A0A2R8Y3M9 Group XIIA secretory phospholipase A2, Homo sapiens

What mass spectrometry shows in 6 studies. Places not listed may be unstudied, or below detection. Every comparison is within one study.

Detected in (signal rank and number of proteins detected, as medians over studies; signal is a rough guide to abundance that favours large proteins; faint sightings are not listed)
• thoracic aorta; #770 of 6800 (1 study)
• uterine fluid; #600 of 2400 (1 study)
• semen; #910 of 1800 (1 study)
• blood platelets; #2100 of 4100 (1 study)
• iPSC-derived astrocytes (Homo sapiens with JC polyomavirus); #3800 of 7600 (1 study)

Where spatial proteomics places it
• endoplasmic reticulum; SGBS adipocytes